Pre-mRNA-processing factor 6 (I79_021114) in Cricetulus griseus [G3IBT1]

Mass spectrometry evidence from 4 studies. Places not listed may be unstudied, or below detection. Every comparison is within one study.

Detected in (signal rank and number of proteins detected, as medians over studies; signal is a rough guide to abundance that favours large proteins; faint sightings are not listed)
- CHO-K1GS cells  rank 350 of 4700 (1 study)
- CHO-K1 cells  rank 690 of 4400 (3 studies, 620 to 860)

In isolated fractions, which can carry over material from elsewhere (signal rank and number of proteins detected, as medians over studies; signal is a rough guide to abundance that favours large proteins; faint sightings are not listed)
- CHO cells, subcellular fractions pooled  rank 1200 of 4600 (1 study)